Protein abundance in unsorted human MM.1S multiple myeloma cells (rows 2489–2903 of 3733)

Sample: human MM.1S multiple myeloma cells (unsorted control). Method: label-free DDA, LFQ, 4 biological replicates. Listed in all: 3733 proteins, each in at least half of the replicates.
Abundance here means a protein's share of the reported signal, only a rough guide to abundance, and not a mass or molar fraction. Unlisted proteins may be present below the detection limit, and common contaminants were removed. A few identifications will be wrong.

* PLEK  35 ppm
* FAM98A  35 ppm
* ARHGEF7  35 ppm
* SCRN2  35 ppm
* SMAP1  35 ppm
* INTS3  35 ppm
* CCNT1  35 ppm
* WAPL  35 ppm
* ANKRD28  35 ppm
* STX5  35 ppm
* NEU1  35 ppm
* ATP1B3  35 ppm
* SOAT1  35 ppm
* MRPS15  35 ppm
* PAK1IP1  35 ppm
* NMRK1  35 ppm
* TMEM63A  35 ppm
* ZNF787  35 ppm
* RNF40  35 ppm
* ALKBH5  35 ppm
* MAP2K7  35 ppm
* TOE1  35 ppm
* LANCL2  34 ppm
* LDLRAP1  34 ppm
* PDE6D  34 ppm
* STUB1  34 ppm
* ATAD1  34 ppm
* MAVS  34 ppm
* NOL11  34 ppm
* CHCHD1  34 ppm
* TRAPPC5  34 ppm
* FXR2  34 ppm
* GNL1  34 ppm
* IWS1  34 ppm
* PCK2  34 ppm
* RCL1  34 ppm
* C12orf57  34 ppm
* ACAP2  34 ppm
* RAB24  34 ppm
* MMTAG2  34 ppm
* GTF2B  34 ppm
* BOLA3  34 ppm
* GTF3C1  34 ppm
* CHCHD7  34 ppm
* MECR  34 ppm
* ALG5  34 ppm
* KPNA3  34 ppm, seen in 3 of 4
* SCAMP1  34 ppm
* SNX12  34 ppm
* SIN3A  34 ppm
* TRAT1  34 ppm
* ABCF3  34 ppm
* NEK9  34 ppm
* LAGE3  34 ppm
* CUL4A  34 ppm
* INPP5D  34 ppm
* PURA  34 ppm
* MRPL33  34 ppm
* GGA3  34 ppm
* KLC1  34 ppm
* SDCBP  34 ppm
* DNAJC11  33 ppm
* TRMT6  33 ppm
* TXNL4A  33 ppm
* HDHD2  33 ppm
* NDUFB1  33 ppm
* PPP4R2  33 ppm
* MDC1  33 ppm
* ELP3  33 ppm
* HGS  33 ppm
* CDK11A/CDK11B  33 ppm
* SURF6  33 ppm
* RABIF  33 ppm, seen in 3 of 4
* CMBL  33 ppm
* CAMK1D  33 ppm
* COQ9  33 ppm
* PRKCA  33 ppm
* CHMP2B  33 ppm
* PEX16  33 ppm
* NTPCR  33 ppm
* SPTBN2  33 ppm, seen in 2 of 4
* OTULIN  33 ppm
* CDC40  33 ppm
* SUPT6H  33 ppm
* TMEM263  33 ppm
* BHLHA15  33 ppm
* DBR1  33 ppm
* GLCCI1  33 ppm
* ICAM1  33 ppm, seen in 3 of 4
* KYAT3  33 ppm
* CIB1  33 ppm
* EXOSC10  33 ppm
* BMS1  33 ppm
* ECSIT  33 ppm
* UPF2  33 ppm
* ECHDC1  33 ppm
* CHAF1B  33 ppm
* RNF113A  33 ppm
* BAZ1B  33 ppm
* UBE2J1  32 ppm
* FNTA  32 ppm
* ADD3  32 ppm
* JMJD6  32 ppm
* H0YC42 Tumor protein D52  32 ppm
* CIAO2A  32 ppm
* NCAPG  32 ppm
* POLR2I  32 ppm
* DIDO1  32 ppm
* FMR1  32 ppm
* PSME4  32 ppm
* YTHDF1  32 ppm, seen in 3 of 4
* CLUH  32 ppm
* NUCB2  32 ppm
* AP3S1  32 ppm
* OGFOD1  32 ppm
* FKBP15  32 ppm
* SUCLA2  32 ppm
* ARHGAP18  32 ppm
* EXOSC4  32 ppm
* DICER1  32 ppm, seen in 2 of 4
* RABL3  32 ppm, seen in 3 of 4
* PPP2R5D  32 ppm
* RAF1  32 ppm
* ATAD2  32 ppm
* PTP4A2  32 ppm
* TSSC4  32 ppm
* SCAMP2  32 ppm
* CTR9  32 ppm
* NSUN5  32 ppm
* VPS45  32 ppm
* UTP15  32 ppm
* DDX41  32 ppm
* POLD3  32 ppm
* NLE1  32 ppm
* FAM91A1  32 ppm
* STRN  32 ppm
* MRPS9  32 ppm
* IFI35  32 ppm
* AGO2/AGO1  32 ppm
* SENP3  32 ppm
* RNF213  32 ppm
* DHX33  32 ppm, seen in 3 of 4
* ALAD  32 ppm
* STK39  32 ppm
* PEPD  32 ppm
* SCAF4  32 ppm
* SCAF1  32 ppm
* TTC9C  31 ppm
* ZC3H14  31 ppm
* STAU2  31 ppm
* AKR1C3/AKR1C1  31 ppm
* RNMT  31 ppm
* WIPI1  31 ppm
* EXOSC1  31 ppm
* FUNDC2  31 ppm
* OSGEP  31 ppm
* MAPK14  31 ppm
* MAIP1  31 ppm
* PALS2  31 ppm
* GNB1L  31 ppm
* EXOSC9  31 ppm, seen in 3 of 4
* PANK4  31 ppm
* CUTC  31 ppm
* MCMBP  31 ppm
* ZNG1B/ZNG1F/ZNG1C/…  31 ppm
* METTL16  31 ppm
* RNF20  31 ppm
* LEO1  31 ppm, seen in 3 of 4
* PKN1  31 ppm
* PFKFB2  31 ppm
* WDR3  31 ppm
* ATP5MK  31 ppm
* GCA  31 ppm
* MRPL22  31 ppm
* RPUSD2  31 ppm
* USP15  31 ppm
* MBD2  31 ppm
* STAM  31 ppm
* SPR  31 ppm
* DBT  31 ppm
* VPS18  31 ppm
* DDX59  31 ppm
* PSMG3  31 ppm
* NDUFB9  30 ppm
* WDR76  30 ppm
* PAF1  30 ppm
* MSTO1  30 ppm
* FNBP4  30 ppm
* CNOT2  30 ppm
* BRCC3  30 ppm
* SAP30BP  30 ppm
* TMEM102  30 ppm, seen in 2 of 4
* RTF2  30 ppm
* CCDC43  30 ppm
* PNO1  30 ppm
* ACAP1  30 ppm
* GTPBP10  30 ppm
* MARK2  30 ppm
* GTF2E1  30 ppm
* SCO2  30 ppm
* RAB8B  30 ppm
* ZNF326  30 ppm
* ARMT1  30 ppm
* GOLPH3L  30 ppm, seen in 3 of 4
* PHF3  30 ppm, seen in 3 of 4
* MTHFD1L  30 ppm
* PSMF1  30 ppm
* APOL3  30 ppm
* PRPF38A  30 ppm
* TIMMDC1  30 ppm
* PTPMT1  30 ppm
* MTPAP  30 ppm
* MRPS26  30 ppm
* IBA57  29 ppm
* USP16  29 ppm
* RAD1  29 ppm
* ARHGEF12  29 ppm
* GOLGB1  29 ppm
* COPG2  29 ppm
* NXF1  29 ppm
* DUSP23  29 ppm
* GAPVD1  29 ppm
* INPPL1  29 ppm
* LZTFL1  29 ppm
* HSD17B8  29 ppm
* ZFP91  29 ppm
* NAPRT  29 ppm
* CD28  29 ppm
* C11orf98  29 ppm
* CNOT3  29 ppm
* PIGK  29 ppm
* STK38L  29 ppm
* MLEC  29 ppm
* MAP2K4  29 ppm
* NOB1  29 ppm
* SPOUT1  29 ppm
* GTF3C5  29 ppm
* SHPK  29 ppm
* ASL  29 ppm
* C1orf52  29 ppm
* WASHC2C/WASHC2A  29 ppm
* RABGGTB  29 ppm
* HMGCL  29 ppm
* ESF1  29 ppm
* SZRD1  29 ppm
* ADA2  29 ppm
* BICD2  29 ppm
* NCBP3  29 ppm
* CCS  29 ppm
* WASHC4  29 ppm
* MYO1C  28 ppm
* ILK  28 ppm
* TSC22D4  28 ppm
* DCTN4  28 ppm
* BORCS5  28 ppm, seen in 3 of 4
* ZFAND6  28 ppm
* ARSA  28 ppm
* CDC123  28 ppm
* DIS3  28 ppm
* MAGED2  28 ppm
* NOC3L  28 ppm
* ASCC3  28 ppm
* UCK2  28 ppm
* HOOK1  28 ppm
* POLR2J/POLR2J3/POLR2J2  28 ppm
* PGLS  28 ppm
* NOP14  28 ppm
* TBC1D15  28 ppm
* HIRIP3  28 ppm
* PALD1  28 ppm
* UBE2R2  28 ppm
* LIMS1  28 ppm
* C9orf78  28 ppm
* ZMAT2  28 ppm
* INIP  28 ppm
* ORC3  28 ppm
* NDUFB6  28 ppm, seen in 3 of 4
* HPF1  28 ppm
* OARD1  28 ppm
* MCC  28 ppm
* AKAP8L  28 ppm
* NDE1/NDEL1  28 ppm, seen in 2 of 4
* ZNF330  28 ppm
* NDUFS4  28 ppm, seen in 3 of 4
* NFS1  28 ppm
* PODXL  28 ppm
* NRF1  28 ppm
* CHAF1A  28 ppm
* TUBGCP2  28 ppm
* RAMAC/RAMACL  28 ppm
* NIPBL  28 ppm
* BLTP3A  27 ppm
* LNPEP  27 ppm
* TIMM10B  27 ppm
* CA2  27 ppm
* MRPS5  27 ppm
* GAB1  27 ppm
* PPM1A  27 ppm
* GRN  27 ppm, seen in 3 of 4
* STAU1  27 ppm
* TMEM41B  27 ppm, seen in 3 of 4
* TRIAP1  27 ppm
* GLIPR2  27 ppm
* OXR1  27 ppm
* GAK  27 ppm
* DHX30  27 ppm
* NUDT8  27 ppm
* UGDH  27 ppm
* WAC  27 ppm
* IMP4  27 ppm
* VAMP7  27 ppm
* IMP3  27 ppm
* VPS25  27 ppm
* FLYWCH2  27 ppm
* PTPN11  27 ppm
* IRF5  27 ppm
* POLA1  27 ppm
* MTCH2  27 ppm
* NT5C3A  27 ppm
* IPO11  27 ppm
* PTRHD1  27 ppm
* FKBP8  27 ppm
* COMMD4  27 ppm
* SSNA1  27 ppm
* NACC1  27 ppm
* UBE2A  27 ppm, seen in 3 of 4
* CDK6  27 ppm
* PEX14  27 ppm
* ZFPL1  27 ppm
* HOMER3  27 ppm
* APOOL  27 ppm
* ORC4  27 ppm
* MRPL51  27 ppm
* CDK9  27 ppm
* ZBTB8OS  27 ppm, seen in 3 of 4
* ITPR3  27 ppm
* PIH1D1  27 ppm
* NGDN  26 ppm
* PRC1  26 ppm, seen in 3 of 4
* ERC1  26 ppm
* LTN1  26 ppm
* IAH1  26 ppm
* AP3S2  26 ppm
* POLR2G  26 ppm
* GIT2  26 ppm
* CASP6  26 ppm
* ANAPC7  26 ppm
* RP2  26 ppm
* NOL10  26 ppm
* TFB2M  26 ppm
* RASA2  26 ppm
* GTF3C2  26 ppm
* GBP1  26 ppm
* ZNF638  26 ppm
* TM9SF4  26 ppm, seen in 3 of 4
* DNTTIP2  26 ppm
* PON2  26 ppm
* HSF1  26 ppm
* DCP1A  26 ppm
* MTM1  26 ppm
* COQ8A  26 ppm
* PDXP  26 ppm
* WDR37  26 ppm
* AFTPH  26 ppm
* OCIAD2  26 ppm
* ARHGAP10  26 ppm
* YARS2  26 ppm
* EPB41L1  26 ppm
* MORC2  26 ppm
* CCDC134  26 ppm
* UNC93B1  26 ppm, seen in 3 of 4
* UTP6  26 ppm
* RDH13  26 ppm
* CCDC51  26 ppm
* ARID2  26 ppm
* C11orf68  26 ppm
* NMI  25 ppm
* SERPINB6  25 ppm
* GALE  25 ppm
* MAN2B1  25 ppm, seen in 3 of 4
* NDUFA2  25 ppm
* IGF2BP2  25 ppm
* TMEM192  25 ppm
* CDCA5  25 ppm
* USP19  25 ppm
* ETFDH  25 ppm
* MAP1S  25 ppm
* DSN1  25 ppm
* RPRD1A  25 ppm
* ARMCX3  25 ppm
* ESYT2  25 ppm
* EPHX2  25 ppm
* RBM33  25 ppm
* MPG  25 ppm, seen in 3 of 4
* CHRAC1  25 ppm, seen in 3 of 4
* KIF22  25 ppm
* SESN1  25 ppm
* ASH2L  25 ppm
* CTSO  25 ppm
* GOPC  25 ppm
* SLC4A1AP  25 ppm
* TPX2  25 ppm
* JAK1  25 ppm
* HIGD1A  25 ppm
* HSPE1-MOB4  25 ppm
* MAZ  25 ppm
* UBE4A  25 ppm, seen in 3 of 4
* WDFY1  25 ppm
* FTO  25 ppm
* PPWD1  25 ppm
* LRCH4  25 ppm, seen in 3 of 4
* SMYD5  25 ppm
* SMAD4  25 ppm
* CEND1  25 ppm
* NCEH1  25 ppm